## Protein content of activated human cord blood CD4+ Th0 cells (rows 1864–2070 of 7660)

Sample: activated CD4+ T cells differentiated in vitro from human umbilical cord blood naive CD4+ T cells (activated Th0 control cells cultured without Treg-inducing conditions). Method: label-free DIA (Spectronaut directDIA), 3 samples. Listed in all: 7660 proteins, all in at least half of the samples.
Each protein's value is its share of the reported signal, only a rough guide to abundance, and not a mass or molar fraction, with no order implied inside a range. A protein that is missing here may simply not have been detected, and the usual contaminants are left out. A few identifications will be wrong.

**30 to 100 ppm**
- ABHD16A Phosphatidylserine lipase ABHD16A
- ACADS Short-chain specific acyl-CoA dehydrogenase, mitochondrial
- ACSF3 Malonate--CoA ligase ACSF3, mitochondrial
- ACSS1 Acetyl-coenzyme A synthetase 2-like, mitochondrial
- AFG2A ATPase family gene 2 protein homolog A
- AK4 Adenylate kinase 4, mitochondrial
- AKAP8 A-kinase anchor protein 8
- AKR1B1 Aldo-keto reductase family 1 member B1
- ALG1 Chitobiosyldiphosphodolichol beta-mannosyltransferase
- AMFR E3 ubiquitin-protein ligase AMFR
- ANXA1 Annexin A1
- ARHGEF2 Rho guanine nucleotide exchange factor 2
- ARPC5L Actin-related protein 2/3 complex subunit 5-like protein
- BCL2 Apoptosis regulator Bcl-2
- BCL2L1 Bcl-2-like protein 1
- BPTF Nucleosome-remodeling factor subunit BPTF
- BRD2 Bromodomain-containing protein 2
- CD200 OX-2 membrane glycoprotein
- CD37 Leukocyte antigen CD37
- CD40LG CD40 ligand
- CDC16 Cell division cycle protein 16 homolog
- CDC23 Cell division cycle protein 23 homolog
- CDK2 Cyclin-dependent kinase 2
- CDK9 Cyclin-dependent kinase 9
- CDKN2AIP CDKN2A-interacting protein
- CEP350 Centrosome-associated protein 350
- CERS6 Ceramide synthase 6
- CHMP6 Charged multivesicular body protein 6
- CHP1 Calcineurin B homologous protein 1
- CIRBP Cold-inducible RNA-binding protein
- CMAS N-acylneuraminate cytidylyltransferase
- CMC1 COX assembly mitochondrial protein homolog
- CMSS1 Protein CMSS1
- CNOT1 CCR4-NOT transcription complex subunit 1
- COQ8A Atypical kinase COQ8A, mitochondrial
- CPM Carboxypeptidase M
- CPNE3 Copine-3
- CSTF2T Cleavage stimulation factor subunit 2 tau variant
- CUL4B Cullin-4B
- CYB5A Cytochrome b5
- CYBA Cytochrome b-245 light chain
- CYP20A1 Cytochrome P450 20A1
- DBI Acyl-CoA-binding protein
- DCAKD Dephospho-CoA kinase domain-containing protein
- DDX49 Probable ATP-dependent RNA helicase DDX49
- DGKA Diacylglycerol kinase alpha
- DHRS4 Dehydrogenase/reductase SDR family member 4
- DHRS7B Dehydrogenase/reductase SDR family member 7B
- DIDO1 Death-inducer obliterator 1
- DIMT1 Dimethyladenosine transferase
- DNAJA2 DnaJ homolog subfamily A member 2
- DNM2 Dynamin-2
- DOCK2 Dedicator of cytokinesis protein 2
- DOCK8 Dedicator of cytokinesis protein 8
- DYNLL1 Dynein light chain 1, cytoplasmic
- EEF1E1 Eukaryotic translation elongation factor 1 epsilon-1
- EHMT1 Histone-lysine N-methyltransferase EHMT1
- ERBIN Erbin
- F11R Junctional adhesion molecule A
- FAM3C Protein FAM3C
- FDXR NADPH:adrenodoxin oxidoreductase, mitochondrial
- FERMT3 Fermitin family homolog 3
- FMNL1 Formin-like protein 1
- FOXRED1 FAD-dependent oxidoreductase domain-containing protein 1
- FSAF1 40S small subunit processome assembly factor 1
- G6PD Glucose-6-phosphate 1-dehydrogenase
- GBP5 Guanylate-binding protein 5
- GHDC GH3 domain-containing protein
- GLT8D1 Glycosyltransferase 8 domain-containing protein 1
- GOLGA7 Golgin subfamily A member 7
- HACD2 Very-long-chain (3R)-3-hydroxyacyl-CoA dehydratase 2
- HIGD1A HIG1 domain family member 1A, mitochondrial
- IL2RA Interleukin-2 receptor subunit alpha
- INTS10 Integrator complex subunit 10
- INTS11 Integrator complex subunit 11
- INTS13 Integrator complex subunit 13
- INTS5 Integrator complex subunit 5
- ITPR1 Inositol 1,4,5-trisphosphate-gated calcium channel ITPR1
- JAGN1 Protein jagunal homolog 1
- JAKMIP3 Janus kinase and microtubule-interacting protein 3
- KIF2C Kinesin-like protein KIF2C
- KIFC1 Kinesin-like protein KIFC1
- KNOP1 Lysine-rich nucleolar protein 1
- L3MBTL3 Lethal(3)malignant brain tumor-like protein 3
- LAMP2 Lysosome-associated membrane glycoprotein 2
- LARP4 La-related protein 4
- LEF1 Lymphoid enhancer-binding factor 1
- LGALS8 Galectin-8
- LIG3 DNA ligase 3
- LLPH Protein LLP homolog
- LRRC8A Volume-regulated anion channel subunit LRRC8A
- LRWD1 Leucine-rich repeat and WD repeat-containing protein 1
- LSM14A Protein LSM14 homolog A
- LSM4 U6 snRNA-associated Sm-like protein LSm4
- LTB Lymphotoxin-beta
- LY75 Lymphocyte antigen 75
- MACROD1 ADP-ribose glycohydrolase MACROD1
- MAFG Transcription factor MafG
- MAX Protein max
- MFN1 Mitofusin-1
- MLYCD Malonyl-CoA decarboxylase, mitochondrial
- MMAB Corrinoid adenosyltransferase MMAB
- MOB4 MOB-like protein phocein
- MORF4L1 Mortality factor 4-like protein 1
- MRPL47 Large ribosomal subunit protein uL29m
- MSH6 DNA mismatch repair protein Msh6
- MYDGF Myeloid-derived growth factor
- NCBP2AS2 Protein NCBP2AS2
- NFATC1 Nuclear factor of activated T-cells, cytoplasmic 1
- NIP7 60S ribosome subunit biogenesis protein NIP7 homolog
- NPTN Neuroplastin
- NRF1 Nuclear respiratory factor 1
- NSUN5 28S rRNA (cytosine-C(5))-methyltransferase
- NUDT16L1 Tudor-interacting repair regulator protein
- NUP42 Nucleoporin NUP42
- OPA3 Optic atrophy 3 protein
- ORC1 Origin recognition complex subunit 1
- PARL Presenilin-associated rhomboid-like protein, mitochondrial
- PCID2 PCI domain-containing protein 2
- PCNP PEST proteolytic signal-containing nuclear protein
- PDCD4 Programmed cell death protein 4
- PDE12 2',5'-phosphodiesterase 12
- PEBP1 Phosphatidylethanolamine-binding protein 1
- PEX3 Peroxisomal biogenesis factor 3
- PFKP ATP-dependent 6-phosphofructokinase, platelet type
- PHF3 PHD finger protein 3
- PIGS GPI-anchor transamidase component PIGS
- PINX1 PIN2/TERF1-interacting telomerase inhibitor 1
- POLG DNA polymerase subunit gamma-1
- POLR1B DNA-directed RNA polymerase I subunit RPA2
- POLR1E DNA-directed RNA polymerase I subunit RPA49
- POM121C Nuclear envelope pore membrane protein POM 121C
- POU2F2 POU domain, class 2, transcription factor 2
- PPA1 Inorganic pyrophosphatase
- PPHLN1 Periphilin-1
- PPIL2 RING-type E3 ubiquitin-protein ligase PPIL2
- PSMA2 Proteasome subunit alpha type-2
- PSMA7 Proteasome subunit alpha type-7
- PSMB8 Proteasome subunit beta type-8
- PSMB9 Proteasome subunit beta type-9
- PSMD11 26S proteasome non-ATPase regulatory subunit 11
- PSMD14 26S proteasome non-ATPase regulatory subunit 14
- PSMD3 26S proteasome non-ATPase regulatory subunit 3
- PSME2 Proteasome activator complex subunit 2
- PWP1 Periodic tryptophan protein 1 homolog
- QPCTL Glutaminyl-peptide cyclotransferase-like protein
- RAB33B Ras-related protein Rab-33B
- RAB38 Ras-related protein Rab-38
- RECQL ATP-dependent DNA helicase Q1
- RFT1 Man(5)GlcNAc(2)-PP-dolichol translocation protein RFT1
- RNH1 Ribonuclease inhibitor
- RPRD2 Regulation of nuclear pre-mRNA domain-containing protein 2
- RPS27A Ubiquitin-ribosomal protein eS31 fusion protein
- SAMD1 Sterile alpha motif domain-containing protein 1
- SAP30BP SAP30-binding protein
- SDHAF2 Succinate dehydrogenase assembly factor 2, mitochondrial
- SEC13 Protein SEC13 homolog
- SFXN2 Sideroflexin-2
- SGPL1 Sphingosine-1-phosphate lyase 1
- SH3BGRL3 SH3 domain-binding glutamic acid-rich-like protein 3
- SLAMF1 Signaling lymphocytic activation molecule
- SLC25A33 Solute carrier family 25 member 33
- SLC30A9 Proton-coupled zinc antiporter SLC30A9, mitochondrial
- SMC2 Structural maintenance of chromosomes protein 2
- SMNDC1 Survival of motor neuron-related-splicing factor 30
- SNRNP27 U4/U6.U5 small nuclear ribonucleoprotein 27 kDa protein
- SRBD1 S1 RNA-binding domain-containing protein 1
- SRCAP Helicase SRCAP
- SREK1 Splicing regulatory glutamine/lysine-rich protein 1
- STK4 Serine/threonine-protein kinase 4
- STRN3 Striatin-3
- STX18 Syntaxin-18
- STX6 Syntaxin-6
- STX8 Syntaxin-8
- SUCLG1 Succinate--CoA ligase [ADP/GDP-forming] subunit alpha, mitochondrial
- SUGP1 SURP and G-patch domain-containing protein 1
- SURF1 Surfeit locus protein 1
- TAMM41 Phosphatidate cytidylyltransferase, mitochondrial
- TARS1 Threonine--tRNA ligase 1, cytoplasmic
- TFB2M Dimethyladenosine transferase 2, mitochondrial
- TGFB1 Transforming growth factor beta-1 proprotein
- THYN1 Thymocyte nuclear protein 1
- TIMM22 Mitochondrial import inner membrane translocase subunit Tim22
- TMEM205 Transmembrane protein 205
- TMEM35B Transmembrane protein 35B
- TMSB10 Thymosin beta-10
- TNFRSF1B Tumor necrosis factor receptor superfamily member 1B
- TOX4 TOX high mobility group box family member 4
- TRAF1 TNF receptor-associated factor 1
- TTF2 Transcription termination factor 2
- TYMS Thymidylate synthase
- UBE2N Ubiquitin-conjugating enzyme E2 N
- UBE2Q1 Ubiquitin-conjugating enzyme E2 Q1
- UBE2V1 Ubiquitin-conjugating enzyme E2 variant 1
- UBIAD1 UbiA prenyltransferase domain-containing protein 1
- UBQLN1 Ubiquilin-1
- UQCC1 Ubiquinol-cytochrome c reductase complex assembly factor 1
- USP10 Ubiquitin carboxyl-terminal hydrolase 10
- UTP25 U3 small nucleolar RNA-associated protein 25 homolog
- VAMP7 Vesicle-associated membrane protein 7
- VKORC1L1 Vitamin K epoxide reductase complex subunit 1-like protein 1
- WARS1 Tryptophan--tRNA ligase, cytoplasmic
- WDR89 WD repeat-containing protein 89
- YIF1A Protein YIF1A
- YIPF5 Protein YIPF5
- YWHAH 14-3-3 protein eta
- ZBTB7B Zinc finger and BTB domain-containing protein 7B